Homo sapiens MMP7 (Matrilysin)

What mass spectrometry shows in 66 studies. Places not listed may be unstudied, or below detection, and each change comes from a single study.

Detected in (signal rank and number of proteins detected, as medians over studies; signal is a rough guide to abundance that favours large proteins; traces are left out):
• microglia: rank 470 of 7200 (1 study)
• seminal plasma: rank 190 of 780 (1 study)
• semen: rank 320 of 1800 (1 study)
• HPAF-II cells: rank 660 of 2700 (3 studies, 260 to 2400)
• bile: rank 680 of 2000 (2 studies, 590 to 770)
• urine: rank 730 of 2000 (7 studies, 280 to 1300)
• sweat: rank 540 of 920 (2 studies, 530 to 550)
• sputum: rank 580 of 960 (1 study)
• CFPAC-1 cells: rank 940 of 2300 (1 study)
• tear fluid: rank 1000 of 2700 (6 studies, 420 to 1600)
• pancreatic cancer cell lines: rank 1300 of 3500 (1 study)
• carotid atherosclerotic plaque: rank 1500 of 4400 (1 study)
• uterine fluid: rank 1200 of 2400 (1 study)
• Calu-3 cells (Homo sapiens with Severe acute respiratory syndrome coronavirus 2): rank 2300 of 7500 (2 studies, 1700 to 2900)
• amniotic fluid: rank 1100 of 1800 (1 study)
• pancreatic tumor: rank 2400 of 8200 (2 studies, 1400 to 3400)
• bronchoalveolar lavage fluid: rank 1200 of 2000 (1 study)
• liver metastasis: rank 2300 of 7000 (1 study)
• ovarian tumor: rank 2400 of 6400 (1 study)
• Capan-2 cells: rank 2200 of 4900 (1 study)
• pancreatic ductal adenocarcinoma xenograft (Homo sapiens with Mus musculus): rank 1700 of 2800 (1 study)
• pancreatic tumor epithelium: rank 1900 of 3200 (1 study)
• pancreatic islets: rank 2300 of 4700 (1 study)
• OE33 cells: rank 2300 of 4600 (2 studies, 1800 to 2800)
• sperm: rank 2700 of 6300 (2 studies, 2300 to 3200)
• proximal tubular epithelial cells: rank 2900 of 6400 (1 study)
• stratum corneum: rank 2400 of 3500 (1 study)
• exocrine pancreas parenchyma: rank 3100 of 5900 (1 study)
• breast: rank 3900 of 7300 (1 study)
• A549 cells: rank 4300 of 7900 (1 study)
• pancreatic stroma: rank 3600 of 5300 (1 study)
• pancreas: rank 4000 of 6200 (1 study)
• H441 cells: rank 5200 of 7600 (1 study)
• colorectal tumor: rank 6600 of 10000 (1 study)

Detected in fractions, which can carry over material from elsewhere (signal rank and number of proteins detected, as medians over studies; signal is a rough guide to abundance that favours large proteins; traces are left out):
• HT-29 cells, culture medium: rank 14 of 2200 (1 study)
• LoVo cells, culture medium: rank 14 of 2100 (1 study)
• COLO 205 cells, culture medium: rank 15 of 2200 (1 study)
• pancreatic cancer cell lines, culture medium: rank 35 of 1800 (1 study)
• SUIT-2 cells, culture medium: rank 59 of 1900 (1 study)
• AsPC-1 cells, culture medium: rank 56 of 1300 (1 study)
• HCC4006 cells, culture medium: rank 57 of 850 (1 study)
• HT-29 cells, extracellular vesicles: rank 100 of 2300 (1 study)
• LoVo cells, extracellular vesicles: rank 120 of 2000 (1 study)
• HCC4011 cells, culture medium: rank 78 of 850 (1 study)
• nasal epithelial cells, mucus: rank 210 of 4000 (1 study)
• COLO 205 cells, extracellular vesicles: rank 220 of 2100 (1 study)
• urine, extracellular vesicles: rank 310 of 2800 (2 studies, 190 to 420)
• colorectal cancer cell lines, culture medium: rank 490 of 4100 (1 study)
• bronchial epithelial cells, mucus: rank 590 of 4000 (1 study)
• colorectal cancer organoids, culture medium: rank 820 of 3700 (1 study)
• HNSCC cell lines, culture medium: rank 860 of 3000 (1 study)

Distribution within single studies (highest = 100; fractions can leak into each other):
• HCC1143 cells 100, SUM149PT cells 77, HCC38 cells 29, HCC1419 cells 22, down to MCF7 cells 11

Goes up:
• human A549 cells; influenza A virus infection (18 h) vs mock: 2.3-fold (n=3)
• extracellular vesicles isolated from human amniotic fluid; term vs second trimester gestation: 7.7-fold (n=6)
• culture medium of human HaCaT keratinocytes; IL-1β vs vehicle control: 11-fold (n=5)
• formalin-fixed paraffin-embedded kidney explant tissue from humans; diabetic kidney disease vs non-diseased kidney: 15-fold (n=5)
• insoluble ECM fraction of human lung tissue; idiopathic pulmonary fibrosis vs non-ILD control: 14-fold (n=5)
• conditioned medium of human LX-2 hepatic stellate cell line; TGF-β1 vs untreated: 3.1-fold (n=4)
• monocyte-derived myeloid cells from healthy human blood donors; CAF-induced MDSC vs immature dendritic cells: quantified only in CAF-induced MDSC (n=3)
• human OE33 oesophageal adenocarcinoma cells; radioresistant OE33R vs parental radiosensitive OE33P: 2.5-fold (n=4)
• skin tape strips from adults with moderate-to-severe atopic dermatitis, abrocitinib arm; abrocitinib 4 weeks vs before treatment, lesional skin: 2.1-fold (n=11)
• urine of adult people; CKD stage 3 vs healthy controls: 5.3-fold (n=6)

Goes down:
• human Calu-3 lung adenocarcinoma cells; alpha variant SARS-CoV-2 (3 days) vs not infected: 1.6-fold (n=3)
• human Calu-3 lung adenocarcinoma cells; alpha variant SARS-CoV-2 (7 days) vs not infected: 1.6-fold (n=3)
• early-stage non-small cell lung cancer tumours; large cell carcinoma vs adenocarcinoma: 1.7-fold (n=22)